## PF3D7_0805700 (Serine/threonine protein kinase, FIKK family), Plasmodium falciparum

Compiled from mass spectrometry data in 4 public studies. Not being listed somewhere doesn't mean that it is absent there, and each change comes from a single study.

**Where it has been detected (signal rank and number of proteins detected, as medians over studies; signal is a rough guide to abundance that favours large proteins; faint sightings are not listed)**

- gametocytes: rank 1800 of 4300 (1 study)
- cultured cells: rank 2100 of 3800 (2 studies, 2000 to 2200)
- asexual blood stage (Plasmodium falciparum with Homo sapiens): rank 3400 of 5900 (1 study)

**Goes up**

- Plasmodium falciparum parasites in cultured human red blood cells, whole cell lysate | GID2 knockout vs wild type | 2.3-fold (n=5)

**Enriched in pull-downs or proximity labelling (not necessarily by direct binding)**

- streptavidin pull-downs from Plasmodium falciparum PfPhIL1-BirA-GFP blood-stage parasites vs streptavidin pull-downs from Plasmodium falciparum 3D7 blood-stage parasites | PhIL1-BirA-GFP with biotin vs wild-type 3D7 with biotin | 2.9-fold (n=2)